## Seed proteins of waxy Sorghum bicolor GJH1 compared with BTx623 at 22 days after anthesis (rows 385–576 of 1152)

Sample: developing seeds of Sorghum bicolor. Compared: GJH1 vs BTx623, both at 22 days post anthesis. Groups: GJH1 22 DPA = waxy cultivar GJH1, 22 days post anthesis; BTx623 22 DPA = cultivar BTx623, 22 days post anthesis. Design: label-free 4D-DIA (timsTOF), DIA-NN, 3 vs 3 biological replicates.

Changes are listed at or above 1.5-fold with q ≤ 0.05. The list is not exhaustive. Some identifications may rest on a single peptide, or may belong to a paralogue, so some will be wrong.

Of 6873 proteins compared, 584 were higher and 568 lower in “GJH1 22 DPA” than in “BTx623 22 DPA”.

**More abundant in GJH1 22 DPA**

| gene name | accession | description | factor | replicates agreeing | q |
| --- | --- | --- | --- | --- | --- |
| SORBI_3003G344900 | C5XP02 | SelT-like protein | 2.5x | 3/3 | 0.003 |
| SORBI_3006G008200 | A0A1B6PJD3 | Phosphomannomutase | 2.5x | 3/3 | 0.04 |
| SORBI_3001G320000 | C5WUK7 | Subtilisin-like protease | 2.5x | 3/3 | 0.0005 |
| SORBI_3001G513300 | Q1KSA5 | MsrB domain-containing protein | 2.5x | 3/3 | 0.01 |
| SORBI_3009G188000 | A0A1B6P9F4 | NAD(P)H dehydrogenase (quinone) | 2.5x | 3/3 | 0.0002 |
| SORBI_3003G087200 | A0A1B6Q229 | Aspergillus nuclease S1 | 2.5x | 3/3 | 0.0004 |
| SORBI_3009G057300 | A0A1B6P6Y2 | Uncharacterized protein | 2.5x | 3/3 | 5e-05 |
| SORBI_3003G124100 | A0A1B6Q2S2 | Uncharacterized protein | 2.5x | 3/3 | 0.001 |
| SORBI_3007G075250 | A0A1Z5R8J3 | Knottins-like domain-containing protein | 2.5x | 3/3 | 0.0003 |
| SORBI_3008G115500 | C5YPA6 | t-SNARE coiled-coil homology domain-containing protein | 2.5x | 3/3 | 0.002 |
| SORBI_3010G037200 | A0A194YH47 | Jasmonate O-methyltransferase | 2.5x | 3/3 | 0.0001 |
| SORBI_3006G257200 | C5YA06 | Kinesin-like calmodulin-binding protein | 2.5x | 3/3 | 0.006 |
| SORBI_3003G013700 | C5XKC8 | Uncharacterized protein | 2.5x | 3/3 | 0.002 |
| SORBI_3005G228900 | C5Y8K8 | glucan endo-1,3-beta-D-glucosidase | 2.5x | 3/3 | 8e-05 |
| SORBI_3007G187800 | C5YHM3 | MtN19-like protein | 2.5x | 3/3 | 0.004 |
| SORBI_3006G097100 | C5Y9B6 | Peptidase A1 domain-containing protein | 2.5x | 3/3 | 0.002 |
| SORBI_3007G030900 | C5YMZ0 | RING-type domain-containing protein | 2.5x | 3/3 | 0.0007 |
| SORBI_3006G258700 | C5YA20 | Ubiquinol oxidase | 2.5x | 2/2 | 0.009 |
| SORBI_3010G106100 | C5Z808 | Endoglucanase | 2.5x | 3/3 | 0.002 |
| SORBI_3006G146200 | A0A1B6PM07 | Uncharacterized protein | 2.5x | 3/3 | 9e-05 |
| SORBI_3002G055700 | C5XB39 | GH18 domain-containing protein | 2.5x | 3/3 | 0.002 |
| SORBI_3009G048100 | C5Z0G8 | Fungal lipase-type domain-containing protein | 2.5x | 3/3 | 0.002 |
| SORBI_3002G054200 | C5XB23 | Uncharacterized protein | 2.4x | 3/3 | 0.03 |
| SORBI_3006G059900 | C5YFB2 | adenylate dimethylallyltransferase (ADP/ATP-dependent) | 2.4x | 3/3 | 0.0005 |
| SORBI_3001G305100 | A0A1B6QM07 | Pectin acetylesterase | 2.4x | 3/3 | 0.008 |
| SORBI_3006G247800 | C5Y9I6 | Peroxidase | 2.4x | 3/3 | 0.0004 |
| SORBI_3001G136400 | C5WPM3 | Sulfotransferase | 2.4x | 3/3 | 0.001 |
| SORBI_3010G161600 | C5Z469 | Peroxidase | 2.4x | 3/3 | 0.0006 |
| SORBI_3001G389800 | A0A1B6QNI8 | non-reducing end alpha-L-arabinofuranosidase | 2.4x | 3/3 | 0.0007 |
| SORBI_3003G070800 | C5XPZ6 | Glutathione hydrolase | 2.4x | 3/3 | 0.003 |
| SORBI_3004G357000 | C5XWR5 | Protein kinase domain-containing protein | 2.4x | 3/3 | 0.04 |
| SORBI_3001G399100 | C5WMK4 | Uncharacterized protein | 2.4x | 3/3 | 0.0002 |
| SORBI_3004G062500 | C5XW95 | 4-coumarate--CoA ligase | 2.4x | 3/3 | 0.001 |
| SORBI_3006G097500 | C5Y9B8 | Zeaxanthin epoxidase, chloroplastic | 2.4x | 3/3 | 0.009 |
| SORBI_3008G106800 | A0A1Z5R5Y3 | NmrA-like domain-containing protein | 2.4x | 3/3 | 0.0003 |
| SORBI_3005G143900 | C5Y3W1 | RCC1-like domain-containing protein | 2.3x | 3/3 | 0.009 |
| SORBI_3005G159600 | A0A1B6PST2 | TPX2 C-terminal domain-containing protein | 2.3x | 3/3 | 0.02 |
| SORBI_3010G010900 | C5Z2S2 | Major facilitator superfamily (MFS) profile domain-containing protein | 2.3x | 3/3 | 0.003 |
| SORBI_3005G211200 | C5Y7V1 | TMEM205-like domain-containing protein | 2.3x | 3/3 | 0.0007 |
| SORBI_3009G239500 | C5YW08 | CTP synthase | 2.3x | 3/3 | 0.0004 |
| SORBI_3004G197100 | C5XWE0 | Glycine-rich protein | 2.3x | 3/3 | 0.001 |
| SORBI_3005G079300 | C5Y793 | Terpene synthase | 2.3x | 3/3 | 3e-05 |
| SORBI_3001G111500 | A0A1Z5S590 | Phytochrome | 2.3x | 3/3 | 0.0005 |
| SORBI_3009G005750 | A0A1Z5R1B6 | Uncharacterized protein | 2.3x | 3/3 | 0.003 |
| SORBI_3009G017000 | A0A1Z5R1G3 | DUF674 domain-containing protein | 2.3x | 3/3 | 0.0004 |
| SORBI_3003G152100 | C5XIY1 | Peroxidase | 2.3x | 3/3 | 0.01 |
| SORBI_3001G502700 | C5WXW6 | WAT1-related protein | 2.3x | 3/3 | 0.005 |
| SORBI_3007G076400 | C5YIV0 | Helicase C-terminal domain-containing protein | 2.3x | 3/3 | 0.01 |
| SORBI_3003G221800 | C5XR27 | NADP-dependent oxidoreductase domain-containing protein | 2.3x | 3/3 | 0.006 |
| SORBI_3010G118900 | C5Z8N0 | FAS1 domain-containing protein | 2.3x | 3/3 | 0.0001 |
| SORBI_3001G529700 | C5X0Y6 | Subtilisin-like protease | 2.3x | 3/3 | 0.0001 |
| SORBI_3001G520500 | C5WZY5 | CS domain-containing protein | 2.3x | 3/3 | 0.002 |
| SORBI_3003G294800 | A0A1W0VZG8 | Phytocyanin domain-containing protein | 2.3x | 3/3 | 0.0002 |
| SORBI_3003G310200 | A0A1B6Q6B8 | Copper transport protein | 2.3x | 3/3 | 0.03 |
| SORBI_3005G148700 | A0A1B6PSL6 | Uncharacterized protein | 2.3x | 3/3 | 0.009 |
| SORBI_3003G101200 | C5XEX6 | Histone deacetylase interacting domain-containing protein | 2.2x | 3/3 | 0.004 |
| SORBI_3006G204400 | C5YF70 | Maltose excess protein 1-like, chloroplastic | 2.2x | 3/3 | 0.0006 |
| SORBI_3004G195900 | C5XWC7 | SMP domain-containing protein | 2.2x | 3/3 | 0.0004 |
| SORBI_3005G170100 | C5Y5E3 | Uncharacterized protein | 2.2x | 3/3 | 0.004 |
| SORBI_3008G031000 | C5YRL3 | Non-specific lipid-transfer protein | 2.2x | 3/3 | 0.0003 |
| SORBI_3004G011566 | A0A1Z5RKF8 | Catalase | 2.2x | 3/3 | 0.0005 |
| SORBI_3004G256400 | C5XZS5 | Glycosyltransferase 7 | 2.2x | 3/3 | 0.002 |
| SORBI_3003G071901 | A0A1W0VW21 | Metallothionein-like protein | 2.2x | 3/3 | 0.01 |
| SORBI_3008G022600 | A0A1B6PAX4 | Calcium uniporter protein C-terminal domain-containing protein | 2.2x | 2/2 | 0.02 |
| SORBI_3001G049200 | A0A1Z5S4F6 | 4-coumarate--CoA ligase | 2.2x | 3/3 | 7e-05 |
| SORBI_3003G431900 | A0A1B6Q8B0 | Uncharacterized protein | 2.2x | 3/3 | 0.001 |
| SORBI_3009G208600 | C5Z1H9 | Pistil-specific extensin-like protein | 2.2x | 3/3 | 0.003 |
| SORBI_3002G078800 | C5XDD3 | Bifunctional inhibitor/plant lipid transfer protein/seed storage helical domain-containing protein | 2.2x | 3/3 | 0.003 |
| SORBI_3001G346200 | C5WXK7 | glucan endo-1,3-beta-D-glucosidase | 2.2x | 3/3 | 0.001 |
| SORBI_3002G121100 | A0A1B6QAQ5 | Carboxypeptidase | 2.2x | 3/3 | 0.0001 |
| SORBI_3009G016700 | A0A1B6P664 | Glyceraldehyde-3-phosphate dehydrogenase | 2.2x | 3/3 | 0.0003 |
| SORBI_3001G119000 | C5WN51 | Plantacyanin | 2.2x | 3/3 | 0.02 |
| SORBI_3003G003200 | C5XJI9 | aminodeoxychorismate lyase | 2.2x | 3/3 | 0.0002 |
| SORBI_3003G222300 | A0A1W0VYH4 | NADP-dependent oxidoreductase domain-containing protein | 2.2x | 3/3 | 0.0001 |
| SORBI_3001G406800 | A0A1B6QNT6 | Asparagine synthetase [glutamine-hydrolyzing] | 2.2x | 3/3 | 0.002 |
| SORBI_3006G110300 | A0A1Z5RD93 | SAM domain-containing protein | 2.2x | 3/3 | 0.04 |
| SORBI_3003G379800 | C5XEM0 | RING-type E3 ubiquitin transferase | 2.1x | 3/3 | 0.02 |
| SORBI_3004G304800 | C5XSR1 | Cytochrome b5 heme-binding domain-containing protein | 2.1x | 3/3 | 0.004 |
| SORBI_3002G216400 | C5XDQ4 | Flavonoid 3'-monooxygenase | 2.1x | 3/3 | 0.003 |
| SORBI_3003G389400 | C5XFD7 | Patatin | 2.1x | 3/3 | 0.0007 |
| SORBI_3004G079000 | C5XXG6 | Alpha-L-arabinofuranosidase B arabinose-binding domain-containing protein | 2.1x | 3/3 | 0.0002 |
| SORBI_3001G231500 | C5WZI5 | Ubiquitin-like domain-containing protein | 2.1x | 3/3 | 0.01 |
| SORBI_3003G272400 | C5XHN0 | IST1-like protein | 2.1x | 3/3 | 0.01 |
| SORBI_3001G230100 | C5WZG9 | acetyl-CoA C-acyltransferase | 2.1x | 3/3 | 0.0001 |
| SORBI_3007G127100 | C5YKX0 | 2-oxoglutarate-dependent dioxygenase DAO | 2.1x | 3/3 | 0.002 |
| SORBI_3010G232500 | C5Z864 | Peroxidase | 2.1x | 3/3 | 0.006 |
| SORBI_3002G309100 | C5X994 | Uncharacterized protein | 2.1x | 3/3 | 0.03 |
| SORBI_3001G277000 | C5WPY8 | Peroxidase | 2.1x | 3/3 | 0.02 |
| SORBI_3007G225200 | A0A1B6PJ83 | Nitronate monooxygenase domain-containing protein | 2.1x | 3/3 | 0.006 |
| SORBI_3001G452200 | C5WSN8 | Caleosin | 2.1x | 3/3 | 0.0006 |
| SORBI_3007G225400 | A0A1Z5RBA4 | Uncharacterized protein | 2.1x | 3/3 | 0.0006 |
| SORBI_3003G225800 | A0A1B6Q4V6 | AAA+ ATPase domain-containing protein | 2.1x | 3/3 | 0.03 |
| SORBI_3006G041700 | C5YDW3 | Momilactone A synthase | 2.1x | 3/3 | 0.01 |
| SORBI_3009G100900 | C5YW81 | CASP-like protein | 2.1x | 3/3 | 0.0002 |
| SORBI_3007G124100 | C5YKT7 | AP2/ERF domain-containing protein | 2.1x | 3/3 | 0.0008 |
| SORBI_3001G144900 | A0A1Z5S5M9 | Cupin type-1 domain-containing protein | 2.1x | 3/3 | 0.0002 |

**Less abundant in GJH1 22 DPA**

| gene name | accession | name | factor | replicates agreeing | q |
| --- | --- | --- | --- | --- | --- |
| SORBI_3008G106700 | A0A1B6PCX7 | NmrA-like domain-containing protein | 2.5x | 3/3 | 0.005 |
| SORBI_3004G103700 | A0A1Z5RLT7 | Large ribosomal subunit protein uL16y | 2.5x | 3/3 | 0.0002 |
| SORBI_3002G056200 | C5XB53 | 40S ribosomal protein S15 | 2.5x | 3/3 | 0.003 |
| SORBI_3009G190200 | A0A1Z5R3E8 | KOW domain-containing protein | 2.5x | 3/3 | 0.01 |
| SORBI_3003G252300 | A0A1B6Q593 | UspA domain-containing protein | 2.5x | 3/3 | 0.0001 |
| SORBI_3004G186600 | A0A194YQG6 | Glycosyltransferase | 2.5x | 2/2 | 0.05 |
| SORBI_3001G087400 | C5X0A2 | HMA domain-containing protein | 2.5x | 3/3 | 0.005 |
| SORBI_3001G535600 | A0A1Z5SBV8 | Bifunctional inhibitor/plant lipid transfer protein/seed storage helical domain-containing protein | 2.4x | 3/3 | 0.0002 |
| SORBI_3005G213300 | A0A1B6PTV7 | Retrovirus-related Pol polyprotein from transposon TNT 1-94-like beta-barrel domain-containing protein | 2.4x | 3/3 | 0.003 |
| k2b | C5YXY4 | Beta-kafirin | 2.4x | 3/3 | 0.001 |
| SORBI_3007G004700 | C5YLG3 | Ferredoxin | 2.4x | 3/3 | 0.0002 |
| SORBI_3004G294600 | A0A1Z5RPS5 | DUF1618 domain-containing protein | 2.4x | 3/3 | 0.004 |
| SORBI_3008G061100 | C5YT69 | Cx9C motif-containing protein 4 | 2.4x | 3/3 | 0.01 |
| SORBI_3002G088000 | C5X1Y8 | Glycosyltransferase | 2.4x | 3/3 | 1e-05 |
| SORBI_3005G033200 | C5Y4K0 | R3H-associated N-terminal domain-containing protein | 2.4x | 3/3 | 0.001 |
| SORBI_3004G339700 | A0A194YSW1 | At4g14310 8-bladed propeller domain-containing protein | 2.4x | 2/2 | 0.007 |
| SORBI_3006G004300 | C5YBA9 | Pectinesterase inhibitor domain-containing protein | 2.4x | 3/3 | 0.0006 |
| SORBI_3006G157600 | C5YCL3 | Thioredoxin domain-containing protein | 2.4x | 3/3 | 0.02 |
| SORBI_3004G015300 | C5XSE1 | AUGMIN subunit 4 | 2.4x | 2/2 | 0.01 |
| SORBI_3005G196400 | A0A1B6PTK8 | Knottins-like domain-containing protein | 2.4x | 3/3 | 0.002 |
| SORBI_3009G105800 | A0A1B6P826 | FHA domain-containing protein | 2.3x | 2/2 | 0.01 |
| psbH | A1E9V3 | Photosystem II reaction center protein H | 2.3x | 3/3 | 0.03 |
| SORBI_3006G111100 | C5YA79 | Bet v I/Major latex protein domain-containing protein | 2.3x | 3/3 | 0.0001 |
| SORBI_3007G067700 | A0A1B6PG44 | RRM domain-containing protein | 2.3x | 3/3 | 0.0004 |
| SORBI_3001G411300 | C5WNM7 | Large ribosomal subunit protein uL10c | 2.3x | 2/2 | 0.007 |
| SORBI_3009G132600 | A0A1Z5R2K1 | CW-type domain-containing protein | 2.3x | 3/3 | 0.02 |
| SORBI_3001G003500 | C5WRV8 | HTH La-type RNA-binding domain-containing protein | 2.3x | 3/3 | 0.009 |
| SORBI_3004G016000 | C5XSE8 | PABS domain-containing protein | 2.3x | 3/3 | 0.0008 |
| SORBI_3010G134700 | C5Z288 | peptidylprolyl isomerase | 2.3x | 3/3 | 0.002 |
| SORBI_3005G143100 | A0A1B6PSG4 | AB hydrolase-1 domain-containing protein | 2.3x | 3/3 | 0.0005 |
| SORBI_3001G425400 | A0A1B6QP66 | Fructose-1,6-bisphosphatase, chloroplastic | 2.3x | 3/3 | 0.0006 |
| SORBI_3007G205000 | A0A1B6PIW5 | RanBP2-type domain-containing protein | 2.3x | 3/3 | 0.02 |
| petB | A1E9V4 | Cytochrome b6 | 2.3x | 3/3 | 0.002 |
| SORBI_3002G339200 | A0A1W0W709 | Chlorophyll a-b binding protein, chloroplastic | 2.3x | 3/3 | 0.003 |
| SORBI_3007G025400 | A0A1B6PF41 | glyceraldehyde-3-phosphate dehydrogenase (phosphorylating) | 2.3x | 3/3 | 0.003 |
| SORBI_3009G070700 | C5YUB8 | Acid phosphatase | 2.3x | 3/3 | 0.0001 |
| SORBI_3005G089101 | A0A1Z5RI22 | Core Histone H2A/H2B/H3 domain-containing protein | 2.3x | 2/2 | 0.006 |
| SORBI_3003G146500 | A0A1W0VXB7 | Red chlorophyll catabolite reductase | 2.3x | 2/2 | 0.03 |
| SORBI_3001G444500 | C5WRN5 | Peroxidase | 2.2x | 3/3 | 0.002 |
| SORBI_3010G270800 | C5Z1Z7 | GDSL esterase/lipase | 2.2x | 3/3 | 0.004 |
| SORBI_3004G114800 | C5XZG6 | Protein THYLAKOID RHODANESE-LIKE, chloroplastic | 2.2x | 3/3 | 0.004 |
| SORBI_3002G329500 | A0A1B6QET0 | Beta-amylase | 2.2x | 3/3 | 0.0003 |
| SORBI_3005G055300 | C5Y5Q0 | Tropinone reductase | 2.2x | 3/3 | 0.005 |
| SORBI_3003G349000 | C5XP35 | RuvB-like helicase | 2.2x | 3/3 | 0.002 |
| SORBI_3001G300700 | C5WSE8 | Uncharacterized protein | 2.2x | 2/2 | 0.04 |
| Rca2 | C5Y1T5 | Ribulose bisphosphate carboxylase/oxygenase activase, chloroplastic | 2.2x | 3/3 | 0.001 |
| SORBI_3001G186100 | A0A1Z5S6A0 | RRM domain-containing protein | 2.2x | 3/3 | 0.002 |
| SORBI_3003G247500 | C5XFY0 | Magnesium transporter CorA-like family protein | 2.2x | 2/2 | 0.04 |
| SORBI_3004G333600 | C5XV25 | Heparanase-like protein 3 | 2.2x | 3/3 | 0.0002 |
| SORBI_3009G009800 | C5YYF4 | Subtilisin-chymotrypsin inhibitor-2A | 2.2x | 3/3 | 0.0004 |
| SORBI_3003G359100 | C5XPV6 | Sedoheptulose-1,7-bisphosphatase, chloroplastic | 2.2x | 3/3 | 0.0002 |
| SORBI_3002G077600 | C5XDC4 | Bifunctional inhibitor/plant lipid transfer protein/seed storage helical domain-containing protein | 2.2x | 3/3 | 0.0007 |
| SORBI_3004G294300 | C5XRX1 | Uncharacterized protein | 2.2x | 2/2 | 0.02 |
| SORBI_3006G068100 | A0A1B6PKN0 | Purple acid phosphatase | 2.2x | 3/3 | 0.01 |
| SORBI_3003G108700 | A0A1W0VWT0 | RRM domain-containing protein | 2.1x | 3/3 | 0.01 |
| SORBI_3006G211000 | C5YFN3 | Protein ECERIFERUM 26-like | 2.1x | 3/3 | 5e-05 |
| SORBI_3003G149600 | C5XIV6 | FAD dependent oxidoreductase domain-containing protein | 2.1x | 3/3 | 0.009 |
| SORBI_3009G170200 | A0A1B6P940 | Translation initiation factor IF-2, chloroplastic | 2.1x | 3/3 | 0.05 |
| SORBI_3003G431700 | C5XIJ3 | Ferredoxin--NADP reductase, chloroplastic | 2.1x | 3/3 | 0.001 |
| SORBI_3004G224766 | A0A194YRC1 | Carboxypeptidase | 2.1x | 3/3 | 0.003 |
| SORBI_3003G365200 | C5XQK1 | DUF7148 domain-containing protein | 2.1x | 2/2 | 0.02 |
| SORBI_3003G217200 | C5XQY7 | Endonuclease/exonuclease/phosphatase domain-containing protein | 2.1x | 3/3 | 0.04 |
| SORBI_3009G115200 | A0A1Z5R2A3 | Late embryogenesis abundant protein LEA-2 subgroup domain-containing protein | 2.1x | 3/3 | 0.0002 |
| SORBI_3009G078500 | A0A1B6P7E7 | Esterase | 2.1x | 3/3 | 0.004 |
| SORBI_3007G046200 | C5YH07 | Paf1 complex protein | 2.1x | 3/3 | 0.001 |
| SORBI_3004G105300 | A0A1Z5RMA1 | Peroxidase | 2.1x | 3/3 | 0.0003 |
| SORBI_3003G328200 | A0A1B6Q6M2 | PsbP C-terminal domain-containing protein | 2.1x | 3/3 | 0.03 |
| SORBI_3007G185100 | C5YHA0 | peptidylprolyl isomerase | 2.1x | 2/2 | 0.008 |
| SORBI_3001G201500 | C5WWE0 | RNA helicase | 2.1x | 3/3 | 0.009 |
| SORBI_3009G237000 | A0A1Z5R4G7 | PDZ domain-containing protein | 2.1x | 3/3 | 0.001 |
| SORBI_3002G199100 | C5XC88 | Peptidyl-prolyl cis-trans isomerase | 2.1x | 3/3 | 0.001 |
| SORBI_3005G164700 | C5Y4Z6 | H/ACA ribonucleoprotein complex subunit | 2.1x | 3/3 | 0.001 |
| SORBI_3004G340100 | C5XV79 | PB1 domain-containing protein | 2.1x | 3/3 | 0.0005 |
| SORBI_3004G351400 | C5XWK7 | Uncharacterized protein | 2.1x | 3/3 | 0.003 |
| SORBI_3007G126200 | C5YKW0 | Thioredoxin-like protein YLS8 | 2.1x | 3/3 | 0.008 |
| SORBI_3003G356400 | A0A1W0W0E8 | Uncharacterized protein | 2.1x | 3/3 | 0.03 |
| SORBI_3008G063100 | C5YT85 | Thioredoxin domain-containing protein | 2.1x | 3/3 | 0.003 |
| SORBI_3010G052200 | C5Z4W3 | Caffeoyl-CoA O-methyltransferase | 2.1x | 3/3 | 0.001 |
| petA | A1E9T7 | Cytochrome f | 2.1x | 3/3 | 0.0002 |
| SORBI_3001G205800 | A0A1Z5S6M6 | LanC-like protein GCL2 | 2.1x | 3/3 | 0.0003 |
| SORBI_3005G091700 | C5Y895 | 60S ribosomal protein L18a | 2.1x | 2/2 | 0.05 |
| SORBI_3006G226500 | C5YGL6 | Nucleolar protein 10 | 2x | 3/3 | 0.01 |
| SORBI_3001G054800 | A0A1Z5S4I2 | H15 domain-containing protein | 2x | 3/3 | 0.0002 |
| SORBI_3006G198800 | C5YF15 | Bet v I/Major latex protein domain-containing protein | 2x | 3/3 | 0.0001 |
| SORBI_3003G359900 | A0A1B6Q736 | C2 domain-containing protein | 2x | 3/3 | 0.005 |
| SORBI_3009G143100 | C5YY74 | Cytochrome b6-f complex iron-sulfur subunit, chloroplastic | 2x | 3/3 | 0.0004 |
| SORBI_3001G009300 | C5WS18 | Derlin | 2x | 3/3 | 0.002 |
| SORBI_3010G007600 | A0A194YGN7 | Pectinesterase inhibitor domain-containing protein | 2x | 2/2 | 0.02 |
| SORBI_3001G311200 | C5WTK2 | Uncharacterized protein | 2x | 3/3 | 0.0004 |
| SORBI_3002G007100 | A0A1B6Q8L9 | Eukaryotic translation initiation factor 5A | 2x | 3/3 | 0.0003 |
| SORBI_3001G254600 | C5WM99 | Uncharacterized protein | 2x | 3/3 | 0.003 |
| SORBI_3003G206600 | C5XPM3 | Btz domain-containing protein | 2x | 3/3 | 0.009 |
| SORBI_3001G011800 | C5WSW0 | SAM domain-containing protein | 2x | 3/3 | 0.004 |
| SORBI_3010G178200 | C5Z579 | Uncharacterized protein | 2x | 3/3 | 0.02 |
| SORBI_3003G074700 | C5XQ28 | Uncharacterized protein | 2x | 2/2 | 0.008 |
| SORBI_3001G248300 | A0A1B6QKS0 | acylaminoacyl-peptidase | 2x | 3/3 | 0.002 |